== BP1413 – SPOR domain-containing protein in Bordetella pertussis ==

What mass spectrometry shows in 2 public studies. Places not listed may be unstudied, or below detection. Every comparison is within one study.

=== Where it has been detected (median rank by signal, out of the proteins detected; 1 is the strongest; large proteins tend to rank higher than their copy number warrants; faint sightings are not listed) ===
• cultured cells [no. 1400 of 2300 (1 study)]

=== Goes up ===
• hfq deletion vs wild type, both in iron-depleted medium — Bordetella pertussis Tohama I cultured in Steiner-Scholte medium — quantified only in hfq mutant iron-depleted (n=4)
• iron-depleted vs iron-replete medium, hfq mutant — Bordetella pertussis Tohama I cultured in Steiner-Scholte medium — quantified only in hfq mutant iron-depleted (n=4)
• 50 mM MgSO4 modulating conditions vs non-modulating conditions, in wild type — Bordetella pertussis Tohama I cells grown in Stainer-Scholte medium — 1.5x (n=5)

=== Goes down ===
• hfq deletion vs wild type, both in iron-replete medium — Bordetella pertussis Tohama I cultured in Steiner-Scholte medium — quantified only in WT iron-replete (n=4)
• iron-depleted vs iron-replete medium, wild type — Bordetella pertussis Tohama I cultured in Steiner-Scholte medium — quantified only in WT iron-replete (n=4)